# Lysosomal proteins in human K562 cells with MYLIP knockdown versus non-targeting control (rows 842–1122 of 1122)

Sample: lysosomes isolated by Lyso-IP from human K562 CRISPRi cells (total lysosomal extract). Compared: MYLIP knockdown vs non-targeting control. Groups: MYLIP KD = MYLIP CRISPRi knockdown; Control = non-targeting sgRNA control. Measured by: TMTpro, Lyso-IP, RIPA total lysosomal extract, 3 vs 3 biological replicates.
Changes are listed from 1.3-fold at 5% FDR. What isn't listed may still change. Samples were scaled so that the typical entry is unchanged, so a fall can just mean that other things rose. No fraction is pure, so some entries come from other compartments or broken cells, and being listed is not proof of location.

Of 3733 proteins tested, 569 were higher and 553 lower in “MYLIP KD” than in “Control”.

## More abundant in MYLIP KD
ITM2B, Integral membrane protein 2B	1.4×, 3/3 agree, q=0.006
SIDT2, SID1 transmembrane family member 2	1.4×, 3/3 agree, q=0.03
MAN2B2, Epididymis-specific alpha-mannosidase	1.4×, 3/3 agree, q=0.03
TRIM25, E3 ubiquitin/ISG15 ligase TRIM25	1.4×, 3/3 agree, q=0.003
TTYH2, Protein tweety homolog 2	1.4×, 3/3 agree, q=0.03
RAB30, Ras-related protein Rab-30	1.4×, 3/3 agree, q=0.02
EXT2, Exostosin-2	1.4×, 3/3 agree, q=0.03
ATP6V0D1, V-type proton ATPase subunit d 1	1.4×, 3/3 agree, q=0.02
ASPSCR1, Tether containing UBX domain for GLUT4	1.4×, 3/3 agree, q=0.04
KEAP1, Kelch-like ECH-associated protein 1	1.4×, 3/3 agree, q=0.008
VANGL2, Vang-like protein 2	1.4×, 3/3 agree, q=0.006
DEF8, Differentially expressed in FDCP 8 homolog	1.4×, 3/3 agree, q=0.03
LINGO1, Leucine-rich repeat and immunoglobulin-like domain-containing nogo receptor-interacting protein 1	1.4×, 3/3 agree, q=0.03
AP3D1, AP-3 complex subunit delta-1	1.4×, 3/3 agree, q=0.05
COTL1, Coactosin-like protein	1.4×, 3/3 agree, q=0.004
ARSK, Arylsulfatase K	1.4×, 3/3 agree, q=0.04
TNFAIP2, Tumor necrosis factor alpha-induced protein 2	1.4×, 3/3 agree, q=0.02
SPTBN4, Spectrin beta chain, non-erythrocytic 4	1.4×, 3/3 agree, q=0.009
PLCXD1, PI-PLC X domain-containing protein 1	1.4×, 3/3 agree, q=0.02
MFSD14A, Hippocampus abundant transcript 1 protein	1.4×, 3/3 agree, q=0.02
ICAM2, Intercellular adhesion molecule 2	1.4×, 3/3 agree, q=0.03
RAB2A, Ras-related protein Rab-2A	1.4×, 3/3 agree, q=0.04
EPHB6, Ephrin type-B receptor 6	1.4×, 3/3 agree, q=0.02
BAIAP2, BAR/IMD domain-containing adapter protein 2	1.4×, 3/3 agree, q=0.008
RAP2C, Ras-related protein Rap-2c	1.4×, 3/3 agree, q=0.005
ADCY7, Adenylate cyclase type 7	1.4×, 3/3 agree, q=0.03
KIDINS220, Kinase D-interacting substrate of 220 kDa	1.4×, 3/3 agree, q=0.01
YES1, Tyrosine-protein kinase Yes	1.4×, 3/3 agree, q=0.007
SFN, 14-3-3 protein sigma	1.4×, 3/3 agree, q=0.03
TESC, Calcineurin B homologous protein 3	1.4×, 3/3 agree, q=0.005
KDELR3, ER lumen protein-retaining receptor 3	1.4×, 3/3 agree, q=0.02
SLC6A6, Sodium- and chloride-dependent taurine transporter	1.4×, 3/3 agree, q=0.01
SLC38A5, Sodium-coupled neutral amino acid transporter 5	1.4×, 3/3 agree, q=0.02
CRBN, Protein cereblon	1.4×, 3/3 agree, q=0.03
UTP11, Probable U3 small nucleolar RNA-associated protein 11	1.4×, 3/3 agree, q=0.03
BAIAP2L1, BAR/IMD domain-containing adapter protein 2-like 1	1.4×, 3/3 agree, q=0.02
UBE2N, Ubiquitin-conjugating enzyme E2 N	1.4×, 3/3 agree, q=0.009
CYRIB, CYFIP-related Rac1 interactor B	1.4×, 3/3 agree, q=0.005
WDR1, WD repeat-containing protein 1	1.4×, 3/3 agree, q=0.007
DDX3X, ATP-dependent RNA helicase DDX3X	1.4×, 3/3 agree, q=0.03
RAB31, Ras-related protein Rab-31	1.4×, 3/3 agree, q=0.01
ICAM1, Intercellular adhesion molecule 1	1.4×, 3/3 agree, q=0.03
MON1B, Vacuolar fusion protein MON1 homolog B	1.4×, 3/3 agree, q=0.05
CD99L2, CD99 antigen-like protein 2	1.4×, 3/3 agree, q=0.01
TRIP6, Thyroid receptor-interacting protein 6	1.4×, 3/3 agree, q=0.006
MCOLN1, Mucolipin-1	1.4×, 3/3 agree, q=0.02
CCZ1, Vacuolar fusion protein CCZ1 homolog	1.4×, 3/3 agree, q=0.04
MON2, Protein MON2 homolog	1.4×, 3/3 agree, q=0.04
CYFIP2, Cytoplasmic FMR1-interacting protein 2	1.4×, 3/3 agree, q=0.003
RHOG, Rho-related GTP-binding protein RhoG	1.4×, 3/3 agree, q=0.02
LGALS8, Galectin-8	1.4×, 3/3 agree, q=0.006
PJA2, E3 ubiquitin-protein ligase Praja-2	1.4×, 3/3 agree, q=0.01
GRN, Progranulin	1.4×, 3/3 agree, q=0.02
CTSC, Dipeptidyl peptidase 1	1.4×, 3/3 agree, q=0.05
C11orf24, Uncharacterized protein C11orf24	1.4×, 3/3 agree, q=0.02
ATP13A3, Polyamine-transporting ATPase 13A3	1.4×, 3/3 agree, q=0.009
TMEM9B, Transmembrane protein 9B	1.4×, 3/3 agree, q=0.01
RNF11, RING finger protein 11	1.4×, 3/3 agree, q=0.05
LAMA5, Laminin subunit alpha-5	1.4×, 3/3 agree, q=0.04
UBC, Polyubiquitin-C	1.4×, 3/3 agree, q=0.02
ACVR2B, Activin receptor type-2B	1.4×, 3/3 agree, q=0.01
MTMR6, Phosphatidylinositol-3,5-bisphosphate 3-phosphatase MTMR6	1.4×, 3/3 agree, q=0.01
TCEANC2, Transcription elongation factor A N-terminal and central domain-containing protein 2	1.4×, 3/3 agree, q=0.02
WDR41, WD repeat-containing protein 41	1.4×, 3/3 agree, q=0.04
PI4K2A, Phosphatidylinositol 4-kinase type 2-alpha	1.4×, 3/3 agree, q=0.03
ELAPOR2, Endosome/lysosome-associated apoptosis and autophagy regulator family member 2	1.4×, 3/3 agree, q=0.006
CORO1A, Coronin-1A	1.4×, 3/3 agree, q=0.006
SLC2A1, Solute carrier family 2, facilitated glucose transporter member 1	1.4×, 3/3 agree, q=0.02
ATP6AP1, V-type proton ATPase subunit S1	1.4×, 3/3 agree, q=0.04
ACTN1, Alpha-actinin-1	1.4×, 3/3 agree, q=0.02
ATP1A1, Sodium/potassium-transporting ATPase subunit alpha-1	1.4×, 3/3 agree, q=0.03
ATG16L1, Autophagy-related protein 16-1	1.4×, 3/3 agree, q=0.02
XPR1, Solute carrier family 53 member 1	1.4×, 3/3 agree, q=0.01
CD44, CD44 antigen	1.4×, 3/3 agree, q=0.02
TSPAN4, Tetraspanin-4	1.4×, 3/3 agree, q=0.01
CCNY, Cyclin-Y	1.3×, 3/3 agree, q=0.01
NOL7, U3 small nucleolar RNA-associated protein NOL7	1.3×, 3/3 agree, q=0.02
NTRK1, High affinity nerve growth factor receptor	1.3×, 3/3 agree, q=0.006
DAG1, Dystroglycan 1	1.3×, 3/3 agree, q=0.004
STUB1, E3 ubiquitin-protein ligase CHIP	1.3×, 3/3 agree, q=0.02
TRPM4, Transient receptor potential cation channel subfamily M member 4	1.3×, 3/3 agree, q=0.02
TRPV2, Transient receptor potential cation channel subfamily V member 2	1.3×, 3/3 agree, q=0.007
ERVK3-1, Endogenous retrovirus group K3 member 1	1.3×, 3/3 agree, q=0.02
SLC43A1, Large neutral amino acids transporter small subunit 3	1.3×, 3/3 agree, q=0.006
GLIPR2, Golgi-associated plant pathogenesis-related protein 1	1.3×, 3/3 agree, q=0.02
RAB35, Ras-related protein Rab-35	1.3×, 3/3 agree, q=0.02
ANKFY1, Rabankyrin-5	1.3×, 3/3 agree, q=0.03
FCGR2A, Low affinity immunoglobulin gamma Fc region receptor II-a	1.3×, 3/3 agree, q=0.02
CD55, Complement decay-accelerating factor	1.3×, 3/3 agree, q=0.03
RPS25, Small ribosomal subunit protein eS25	1.3×, 3/3 agree, q=0.01
RAB2B, Ras-related protein Rab-2B	1.3×, 3/3 agree, q=0.04
ATP1B3, Sodium/potassium-transporting ATPase subunit beta-3	1.3×, 3/3 agree, q=0.04
SLC7A2, Cationic amino acid transporter 2	1.3×, 3/3 agree, q=0.02
NCKAP1, Nck-associated protein 1	1.3×, 3/3 agree, q=0.005
SLC30A1, Proton-coupled zinc antiporter SLC30A1	1.3×, 3/3 agree, q=0.01
MEAK7, MTOR-associated protein MEAK7	1.3×, 3/3 agree, q=0.02
MSN, Moesin	1.3×, 3/3 agree, q=0.01
MTMR9, Myotubularin-related protein 9	1.3×, 3/3 agree, q=0.02
NCK2, Cytoplasmic protein NCK2	1.3×, 3/3 agree, q=0.02
CAB39, Calcium-binding protein 39	1.3×, 3/3 agree, q=0.01
SLC9A1, Sodium/hydrogen exchanger 1	1.3×, 3/3 agree, q=0.008
FLNA, Filamin-A	1.3×, 3/3 agree, q=0.02
RAB8B, Ras-related protein Rab-8B	1.3×, 3/3 agree, q=0.04
AP1M1, AP-1 complex subunit mu-1	1.3×, 3/3 agree, q=0.02
SLC12A9, Solute carrier family 12 member 9	1.3×, 3/3 agree, q=0.04
DIP2B, Disco-interacting protein 2 homolog B	1.3×, 3/3 agree, q=0.008
PDLIM7, PDZ and LIM domain protein 7	1.3×, 3/3 agree, q=0.006
NIPA2, Magnesium transporter NIPA2	1.3×, 3/3 agree, q=0.02
SLC43A2, Large neutral amino acids transporter small subunit 4	1.3×, 3/3 agree, q=0.03
ERI1, 3'-5' exoribonuclease 1	1.3×, 3/3 agree, q=0.01
BCAR1, Breast cancer anti-estrogen resistance protein 1	1.3×, 3/3 agree, q=0.02
CMTM6, CKLF-like MARVEL transmembrane domain-containing protein 6	1.3×, 3/3 agree, q=0.01
ATP6V0A1, V-type proton ATPase 116 kDa subunit a 1	1.3×, 3/3 agree, q=0.04
CMTM3, CKLF-like MARVEL transmembrane domain-containing protein 3	1.3×, 3/3 agree, q=0.02
TMEM9, Proton-transporting V-type ATPase complex assembly regulator TMEM9	1.3×, 3/3 agree, q=0.03
ACTN2, Alpha-actinin-2	1.3×, 3/3 agree, q=0.02
DSC2, Desmocollin-2	1.3×, 3/3 agree, q=0.01
PTGFRN, Prostaglandin F2 receptor negative regulator	1.3×, 3/3 agree, q=0.02
TM7SF3, Transmembrane 7 superfamily member 3	1.3×, 3/3 agree, q=0.05
SPTBN1, Spectrin beta chain, non-erythrocytic 1	1.3×, 3/3 agree, q=0.04
FAM174B, Membrane protein FAM174B	1.3×, 3/3 agree, q=0.02
GSN, Gelsolin	1.3×, 3/3 agree, q=0.04
F2R, Proteinase-activated receptor 1	1.3×, 3/3 agree, q=0.02
AP1M2, AP-1 complex subunit mu-2	1.3×, 3/3 agree, q=0.05
KCT2, Keratinocyte-associated transmembrane protein 2	1.3×, 3/3 agree, q=0.007
IQGAP2, Ras GTPase-activating-like protein IQGAP2	1.3×, 3/3 agree, q=0.007
ZDHHC18, Palmitoyltransferase ZDHHC18	1.3×, 3/3 agree, q=0.009
SEMA4C, Semaphorin-4C	1.3×, 3/3 agree, q=0.006
GRK6, G protein-coupled receptor kinase 6	1.3×, 3/3 agree, q=0.01
ITGA5, Integrin alpha-5	1.3×, 3/3 agree, q=0.03
LRRC57, Leucine-rich repeat-containing protein 57	1.3×, 3/3 agree, q=0.006
CNP, 2',3'-cyclic-nucleotide 3'-phosphodiesterase	1.3×, 3/3 agree, q=0.008
OSBPL11, Oxysterol-binding protein-related protein 11	1.3×, 3/3 agree, q=0.01
RRAS2, Ras-related protein R-Ras2	1.3×, 3/3 agree, q=0.02
STK24, Serine/threonine-protein kinase 24	1.3×, 3/3 agree, q=0.02
ARF6, ADP-ribosylation factor 6	1.3×, 3/3 agree, q=0.008
NEU1, Sialidase-1	1.3×, 3/3 agree, q=0.04
PTPRA, Receptor-type tyrosine-protein phosphatase alpha	1.3×, 3/3 agree, q=0.02
RAB11B, Ras-related protein Rab-11B	1.3×, 3/3 agree, q=0.03
PGAP6, Post-GPI attachment to proteins factor 6	1.3×, 3/3 agree, q=0.02
LEPROT, Leptin receptor gene-related protein	1.3×, 3/3 agree, q=0.03
SPECC1, Cytospin-B	1.3×, 3/3 agree, q=0.02
CD99, CD99 antigen	1.3×, 3/3 agree, q=0.01
RPS5, Small ribosomal subunit protein uS7	1.3×, 3/3 agree, q=0.01
RAB23, Ras-related protein Rab-23	1.3×, 3/3 agree, q=0.01
GTF2B, Transcription initiation factor IIB	1.3×, 3/3 agree, q=0.01
ANXA5, Annexin A5	1.3×, 3/3 agree, q=0.02
ZDHHC13, Palmitoyltransferase ZDHHC13	1.3×, 3/3 agree, q=0.02

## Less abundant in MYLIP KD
NDUFS1, NADH-ubiquinone oxidoreductase 75 kDa subunit, mitochondrial	1.4×, 3/3 agree, q=0.003
RBM39, RNA-binding protein 39	1.4×, 3/3 agree, q=0.02
MAGOHB, Protein mago nashi homolog 2	1.4×, 3/3 agree, q=0.006
RDH11, Retinol dehydrogenase 11	1.4×, 3/3 agree, q=0.01
EIF2B4, Translation initiation factor eIF2B subunit delta	1.4×, 3/3 agree, q=0.03
DNAJA3, DnaJ homolog subfamily A member 3, mitochondrial	1.4×, 3/3 agree, q=0.01
OGDH, 2-oxoglutarate dehydrogenase complex component E1	1.4×, 3/3 agree, q=0.006
TUFM, Elongation factor Tu, mitochondrial	1.4×, 3/3 agree, q=0.008
FASTKD2, FAST kinase domain-containing protein 2, mitochondrial	1.4×, 3/3 agree, q=0.006
STOML2, Stomatin-like protein 2, mitochondrial	1.4×, 3/3 agree, q=0.007
PPIF, Peptidyl-prolyl cis-trans isomerase F, mitochondrial	1.4×, 3/3 agree, q=0.006
COA3, Cytochrome c oxidase assembly factor 3 homolog, mitochondrial	1.4×, 3/3 agree, q=0.004
MRPL48, Large ribosomal subunit protein mL48	1.4×, 3/3 agree, q=0.005
SF3A2, Splicing factor 3A subunit 2	1.4×, 3/3 agree, q=0.005
CYB5R1, NADH-cytochrome b5 reductase 1	1.4×, 3/3 agree, q=0.03
CCAR1, Cell division cycle and apoptosis regulator protein 1	1.4×, 3/3 agree, q=0.01
MIX23, Protein MIX23	1.4×, 3/3 agree, q=0.007
MRPL44, Large ribosomal subunit protein mL44	1.4×, 3/3 agree, q=0.007
AK2, Adenylate kinase 2, mitochondrial	1.4×, 3/3 agree, q=0.01
RDH13, Retinol dehydrogenase 13	1.4×, 3/3 agree, q=0.02
DDX39A, ATP-dependent RNA helicase DDX39A	1.3×, 3/3 agree, q=0.04
FUBP3, Far upstream element-binding protein 3	1.3×, 3/3 agree, q=0.02
SUPV3L1, ATP-dependent RNA helicase SUPV3L1, mitochondrial	1.3×, 3/3 agree, q=0.006
XRCC6, X-ray repair cross-complementing protein 6	1.3×, 3/3 agree, q=0.007
MRPL13, Large ribosomal subunit protein uL13m	1.3×, 3/3 agree, q=0.05
LONP1, Lon protease homolog, mitochondrial	1.3×, 3/3 agree, q=0.009
RARS2, Probable arginine--tRNA ligase, mitochondrial	1.3×, 3/3 agree, q=0.01
SART3, Spliceosome associated factor 3, U4/U6 recycling protein	1.3×, 3/3 agree, q=0.01
L2HGDH, L-2-hydroxyglutarate dehydrogenase, mitochondrial	1.3×, 3/3 agree, q=0.04
DAP3, Small ribosomal subunit protein mS29	1.3×, 3/3 agree, q=0.008
SF3B1, Splicing factor 3B subunit 1	1.3×, 3/3 agree, q=0.01
IARS2, Isoleucine--tRNA ligase, mitochondrial	1.3×, 3/3 agree, q=0.009
COX6B1, Cytochrome c oxidase subunit 6B1	1.3×, 3/3 agree, q=0.009
PIGBOS1, Protein PIGBOS1	1.3×, 3/3 agree, q=0.04
MRPL24, Large ribosomal subunit protein uL24m	1.3×, 3/3 agree, q=0.007
TOMM40, Mitochondrial import receptor subunit TOM40 homolog	1.3×, 3/3 agree, q=0.007
NDUFB4, NADH dehydrogenase [ubiquinone] 1 beta subcomplex subunit 4	1.3×, 3/3 agree, q=0.01
HAX1, HCLS1-associated protein X-1	1.3×, 3/3 agree, q=0.01
LIG3, DNA ligase 3	1.3×, 3/3 agree, q=0.005
GHITM, Growth hormone-inducible transmembrane protein	1.3×, 3/3 agree, q=0.007
PHB2, Prohibitin-2	1.3×, 3/3 agree, q=0.01
TOMM22, Mitochondrial import receptor subunit TOM22 homolog	1.3×, 3/3 agree, q=0.006
HNRNPF, Heterogeneous nuclear ribonucleoprotein F	1.3×, 3/3 agree, q=0.004
SSB, Lupus La protein	1.3×, 3/3 agree, q=0.02
SLC25A13, Electrogenic aspartate/glutamate antiporter SLC25A13, mitochondrial	1.3×, 3/3 agree, q=0.01
UQCRC2, Cytochrome b-c1 complex subunit 2, mitochondrial	1.3×, 3/3 agree, q=0.01
ACAD9, Complex I assembly factor ACAD9, mitochondrial	1.3×, 3/3 agree, q=0.007
TACO1, Translational activator of cytochrome c oxidase 1	1.3×, 3/3 agree, q=0.007
CYB5B, Cytochrome b5 type B	1.3×, 3/3 agree, q=0.01
ASH2L, Set1/Ash2 histone methyltransferase complex subunit ASH2	1.3×, 3/3 agree, q=0.01
WDR18, WD repeat-containing protein 18	1.3×, 3/3 agree, q=0.02
MRPS22, Small ribosomal subunit protein mS22	1.3×, 3/3 agree, q=0.006
MRPL12, Large ribosomal subunit protein bL12m	1.3×, 3/3 agree, q=0.01
EXOSC6, Exosome complex component MTR3	1.3×, 3/3 agree, q=0.02
NDUFB10, NADH dehydrogenase [ubiquinone] 1 beta subcomplex subunit 10	1.3×, 3/3 agree, q=0.005
SOD2, Superoxide dismutase [Mn], mitochondrial	1.3×, 3/3 agree, q=0.01
SCO1, Protein SCO1 homolog, mitochondrial	1.3×, 3/3 agree, q=0.007
MRPL20, Large ribosomal subunit protein bL20m	1.3×, 3/3 agree, q=0.02
TARDBP, TAR DNA-binding protein 43	1.3×, 3/3 agree, q=0.02
ATP5MF, ATP synthase F(0) complex subunit f, mitochondrial	1.3×, 3/3 agree, q=0.03
NDUFA10, NADH dehydrogenase [ubiquinone] 1 alpha subcomplex subunit 10, mitochondrial	1.3×, 3/3 agree, q=0.006
UQCRB, Cytochrome b-c1 complex subunit 7	1.3×, 3/3 agree, q=0.006
YARS2, Tyrosine--tRNA ligase, mitochondrial	1.3×, 3/3 agree, q=0.03
MFN2, Mitofusin-2	1.3×, 3/3 agree, q=0.01
COA6, Cytochrome c oxidase assembly factor 6 homolog	1.3×, 3/3 agree, q=0.009
GLUD1, Glutamate dehydrogenase 1, mitochondrial	1.3×, 3/3 agree, q=0.007
CISD1, CDGSH iron-sulfur domain-containing protein 1	1.3×, 3/3 agree, q=0.006
HADHA, Trifunctional enzyme subunit alpha, mitochondrial	1.3×, 3/3 agree, q=0.01
MRPL38, Large ribosomal subunit protein mL38	1.3×, 3/3 agree, q=0.02
DARS2, Aspartate--tRNA ligase, mitochondrial	1.3×, 3/3 agree, q=0.004
NASP, Nuclear autoantigenic sperm protein	1.3×, 3/3 agree, q=0.05
GNPTG, N-acetylglucosamine-1-phosphotransferase subunit gamma	1.3×, 3/3 agree, q=0.01
SCO2, Protein SCO2 homolog, mitochondrial	1.3×, 3/3 agree, q=0.04
NIPSNAP3A, Protein NipSnap homolog 3A	1.3×, 3/3 agree, q=0.007
SLC25A12, Electrogenic aspartate/glutamate antiporter SLC25A12, mitochondrial	1.3×, 3/3 agree, q=0.008
HIBADH, 3-hydroxyisobutyrate dehydrogenase, mitochondrial	1.3×, 3/3 agree, q=0.03
ISY1, Pre-mRNA-splicing factor ISY1 homolog	1.3×, 3/3 agree, q=0.02
MRPL53, Large ribosomal subunit protein mL53	1.3×, 3/3 agree, q=0.02
MAPK8IP3, C-Jun-amino-terminal kinase-interacting protein 3	1.3×, 3/3 agree, q=0.03
PHB1, Prohibitin 1	1.3×, 3/3 agree, q=0.009
ALDH2, Aldehyde dehydrogenase, mitochondrial	1.3×, 3/3 agree, q=0.01
RBM25, RNA-binding protein 25	1.3×, 3/3 agree, q=0.01
ACADM, Medium-chain specific acyl-CoA dehydrogenase, mitochondrial	1.3×, 3/3 agree, q=0.005
DYNC1I2, Cytoplasmic dynein 1 intermediate chain 2	1.3×, 3/3 agree, q=0.02
ERAL1, GTPase Era, mitochondrial	1.3×, 3/3 agree, q=0.01
ETFA, Electron transfer flavoprotein subunit alpha, mitochondrial	1.3×, 3/3 agree, q=0.007
TMEM164, Transmembrane protein 164	1.3×, 3/3 agree, q=0.04
MCM5, DNA replication licensing factor MCM5	1.3×, 3/3 agree, q=0.006
GCSH, Glycine cleavage system H protein, mitochondrial	1.3×, 3/3 agree, q=0.008
CEP43, Centrosomal protein 43	1.3×, 3/3 agree, q=0.03
MGME1, Mitochondrial genome maintenance exonuclease 1	1.3×, 3/3 agree, q=0.004
POLG, DNA polymerase subunit gamma-1	1.3×, 3/3 agree, q=0.03
AFG3L2, Mitochondrial inner membrane m-AAA protease component AFG3L2	1.3×, 3/3 agree, q=0.008
MRPL58, Large ribosomal subunit protein mL62	1.3×, 3/3 agree, q=0.02
ZC3H18, Zinc finger CCCH domain-containing protein 18	1.3×, 3/3 agree, q=0.03
RBM8A, RNA-binding protein 8A	1.3×, 3/3 agree, q=0.006
RANGAP1, Ran GTPase-activating protein 1	1.3×, 3/3 agree, q=0.01
PMPCA, Mitochondrial-processing peptidase subunit alpha	1.3×, 3/3 agree, q=0.006
MAD2L1, Mitotic spindle assembly checkpoint protein MAD2A	1.3×, 3/3 agree, q=0.02
HADH, Hydroxyacyl-coenzyme A dehydrogenase, mitochondrial	1.3×, 3/3 agree, q=0.006
MRPS10, Small ribosomal subunit protein uS10m	1.3×, 3/3 agree, q=0.007
LSM7, U6 snRNA-associated Sm-like protein LSm7	1.3×, 3/3 agree, q=0.01
SYNCRIP, Heterogeneous nuclear ribonucleoprotein Q	1.3×, 3/3 agree, q=0.01
COX20, Cytochrome c oxidase assembly protein COX20, mitochondrial	1.3×, 3/3 agree, q=0.01
DIABLO, Diablo IAP-binding mitochondrial protein	1.3×, 3/3 agree, q=0.01
NDUFA8, NADH dehydrogenase [ubiquinone] 1 alpha subcomplex subunit 8	1.3×, 3/3 agree, q=0.009
TRIT1, tRNA dimethylallyltransferase	1.3×, 3/3 agree, q=0.01
SDHA, Succinate dehydrogenase [ubiquinone] flavoprotein subunit, mitochondrial	1.3×, 3/3 agree, q=0.01
REEP3, Receptor expression-enhancing protein 3	1.3×, 3/3 agree, q=0.03
TEFM, Transcription elongation factor, mitochondrial	1.3×, 3/3 agree, q=0.03
TIMM44, Mitochondrial import inner membrane translocase subunit TIM44	1.3×, 3/3 agree, q=0.009
NDUFA9, NADH dehydrogenase [ubiquinone] 1 alpha subcomplex subunit 9, mitochondrial	1.3×, 3/3 agree, q=0.009
HSPE1, 10 kDa heat shock protein, mitochondrial	1.3×, 3/3 agree, q=0.008
ATP5ME, ATP synthase F(0) complex subunit e, mitochondrial	1.3×, 3/3 agree, q=0.01
LYRM7, Complex III assembly factor LYRM7	1.3×, 3/3 agree, q=0.03
FDXR, NADPH:adrenodoxin oxidoreductase, mitochondrial	1.3×, 3/3 agree, q=0.01
BYSL, Bystin	1.3×, 3/3 agree, q=0.05
ALDH18A1, Delta-1-pyrroline-5-carboxylate synthase	1.3×, 3/3 agree, q=0.008
NDUFS5, NADH dehydrogenase [ubiquinone] iron-sulfur protein 5	1.3×, 3/3 agree, q=0.02
BCKDK, Branched-chain alpha-ketoacid dehydrogenase kinase	1.3×, 3/3 agree, q=0.03
OAT, Ornithine aminotransferase, mitochondrial	1.3×, 3/3 agree, q=0.01
UQCC2, Ubiquinol-cytochrome c reductase complex assembly factor 2	1.3×, 3/3 agree, q=0.01
PRDX5, Peroxiredoxin-5, mitochondrial	1.3×, 3/3 agree, q=0.02
MRPL37, Large ribosomal subunit protein mL37	1.3×, 3/3 agree, q=0.01
DHX15, ATP-dependent RNA helicase DHX15	1.3×, 3/3 agree, q=0.007
LSM4, U6 snRNA-associated Sm-like protein LSm4	1.3×, 3/3 agree, q=0.02
SSBP1, Single-stranded DNA-binding protein, mitochondrial	1.3×, 3/3 agree, q=0.007
TECR, Very-long-chain enoyl-CoA reductase	1.3×, 3/3 agree, q=0.04
FH, Fumarate hydratase, mitochondrial	1.3×, 3/3 agree, q=0.02
PDF, Peptide deformylase, mitochondrial	1.3×, 3/3 agree, q=0.02
MBOAT2, Membrane-bound glycerophospholipid O-acyltransferase 2	1.3×, 3/3 agree, q=0.04
MRPS14, Small ribosomal subunit protein uS14m	1.3×, 3/3 agree, q=0.02
NT5C3A, Cytosolic 5'-nucleotidase 3A	1.3×, 3/3 agree, q=0.01